Title: Os07g0664400, Os07g0664400 protein, Oryza sativa

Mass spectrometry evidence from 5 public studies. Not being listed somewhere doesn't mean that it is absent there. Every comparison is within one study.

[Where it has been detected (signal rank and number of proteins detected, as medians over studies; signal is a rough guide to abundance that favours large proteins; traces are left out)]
- seedling | #1700 of 4200 (1 study)
- leaf | #2700 of 7500 (3 studies, 2200 to 2900)
- shoot (Oryza sativa with Rhizoctonia solani) | #2400 of 4300 (1 study)
- shoot | #2900 of 4300 (1 study)